**UBP1 – Ubiquitin carboxyl-terminal hydrolase 1 in Saccharomyces cerevisiae**

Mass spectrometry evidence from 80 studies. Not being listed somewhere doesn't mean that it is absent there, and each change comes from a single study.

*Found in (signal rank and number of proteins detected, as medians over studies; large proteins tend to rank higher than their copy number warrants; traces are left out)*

- cultured cells [no. 1200 of 3200 (71 studies, middle half 1000 to 1400)]
- colonies [no. 1300 of 2500 (1 study)]
- meiotic cells [no. 1600 of 2600 (1 study)]

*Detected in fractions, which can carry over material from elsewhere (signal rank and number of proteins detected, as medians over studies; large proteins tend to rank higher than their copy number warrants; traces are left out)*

- cultured cells, ER membranes, Elo3 immunoisolation [no. 160 of 2100 (1 study)]
- cultured cells, ER membranes, Rtn1 immunoisolation [no. 360 of 1600 (1 study)]
- cultured cells, soluble fraction [no. 700 of 2700 (1 study)]
- cultured cells, insoluble fraction [no. 810 of 2800 (1 study)]

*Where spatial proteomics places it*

- endoplasmic reticulum [yeast cells]

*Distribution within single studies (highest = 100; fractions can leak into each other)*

- fractions of cultured cells: ER membranes, Rtn1 immunoisolation 100, carbonate-washed membranes 19, crude membranes 15, whole 13
- fractions of cultured cells: cytosol 100, 3,000 g pellet 90, 1,000 g pellet 81, 6,000 g pellet 78, down to 24,000 g pellet 47

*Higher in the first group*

- PMR1 deletion vs wild type [Saccharomyces cerevisiae cells grown on synthetic minimal glucose medium for 24 h]: 1.3× (n=3)

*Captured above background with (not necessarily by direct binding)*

- His-Hsc82 pull-down vs untagged strain pull-down [cobalt-affinity pull-downs from UV-irradiated Saccharomyces cerevisiae W303 cells]: quantified only in His-Hsc82 WT (n=3)
- His-Hsp90-Bpa pull-down vs untagged strain pull-down [cobalt-affinity pull-downs from UV-irradiated Saccharomyces cerevisiae W303 cells]: quantified only in Hsp90-Bpa (n=3)
- FLAG-tagged Jlp2 pull-down vs HA-tagged Jlp2 control [anti-FLAG pull-downs from Saccharomyces cerevisiae cells]: 5.3× (n=4)

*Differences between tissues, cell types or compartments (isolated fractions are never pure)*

- Elo3-isolated ER membranes vs whole cell lysate [Saccharomyces cerevisiae cells expressing Elo3 bait grown in SCD complete medium]: 7.4× higher (n=3)
- Rtn1-isolated ER membranes vs whole cell lysate [Saccharomyces cerevisiae cells expressing Rtn1 bait grown in SCD complete medium]: 6.2× higher (n=3)

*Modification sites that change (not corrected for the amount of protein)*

- S530 phosphorylation (P25037): starvation vs exponential growth [Saccharomyces cerevisiae BY4741 cells]: 1.9× lower (n=2)
- S531 phosphorylation (P25037): 8 days of starvation vs exponential growth, both untreated [Saccharomyces cerevisiae cells grown in SD medium]: 1.9× lower (n=3)
- S531 phosphorylation (P25037): heat shock vs exponential growth, both untreated [Saccharomyces cerevisiae cells grown in SD medium]: 2.4× lower (n=3)
- S531 phosphorylation (P25037): starvation vs exponential growth [Saccharomyces cerevisiae BY4741 cells]: 1.9× lower (n=2)
- S555 phosphorylation (P25037): starvation vs exponential growth [Saccharomyces cerevisiae BY4741 cells]: 4.7× higher (n=2)
- S618 phosphorylation (P25037): starvation vs exponential growth [Saccharomyces cerevisiae BY4741 cells]: 2.9× lower (n=2)
- S638 phosphorylation (P25037): starvation vs exponential growth [Saccharomyces cerevisiae BY4741 cells]: 1.9× lower (n=2)
- S653 phosphorylation (P25037): rapamycin for 1 h vs untreated, in npr1 deletion cells [Saccharomyces cerevisiae cells grown in synthetic dextrose complete medium]: 1.9× lower (n=3)
- S653 phosphorylation (P25037): starvation vs exponential growth [Saccharomyces cerevisiae BY4741 cells]: 2.8× lower (n=2)
- S653 and/or S654 phosphorylation (P25037): nitrogen starvation vs exponential growth, wild type [Saccharomyces cerevisiae wild-type cells grown in synthetic dextrose complete medium]: 1.6× lower (n=6)
- S654 phosphorylation (P25037): rapamycin for 1 h vs untreated, in npr1 deletion cells [Saccharomyces cerevisiae cells grown in synthetic dextrose complete medium]: 2.4× lower (n=3)
- S654 phosphorylation (P25037): starvation vs exponential growth [Saccharomyces cerevisiae BY4741 cells]: 2.3× higher (n=2)
- S755 phosphorylation (P25037): 8 days of starvation vs exponential growth, both untreated [Saccharomyces cerevisiae cells grown in SD medium]: 6.1× higher (n=3)
- S755 phosphorylation (P25037): heat shock vs exponential growth, both untreated [Saccharomyces cerevisiae cells grown in SD medium]: 4.7× higher (n=3)
- S755 phosphorylation (P25037): nitrogen starvation vs exponential growth, wild type [Saccharomyces cerevisiae wild-type cells grown in synthetic dextrose complete medium]: 1.7× higher (n=6)